A0A287V9D1 (Peptidase_M3 domain-containing protein), Hordeum vulgare

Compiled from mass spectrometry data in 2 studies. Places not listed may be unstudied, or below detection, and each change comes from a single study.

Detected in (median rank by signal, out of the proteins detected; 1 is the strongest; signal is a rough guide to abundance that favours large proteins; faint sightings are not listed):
* root  rank 270 of 1900 (1 study)
* shoot  rank 260 of 1800 (1 study)
* root tip  rank 680 of 3900 (1 study)

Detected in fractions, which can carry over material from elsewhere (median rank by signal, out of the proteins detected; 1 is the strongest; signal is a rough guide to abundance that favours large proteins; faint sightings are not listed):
* root tip, chromosome-depleted fraction  rank 290 of 4200 (1 study)
* root tip, chromosomes  rank 300 of 3400 (1 study)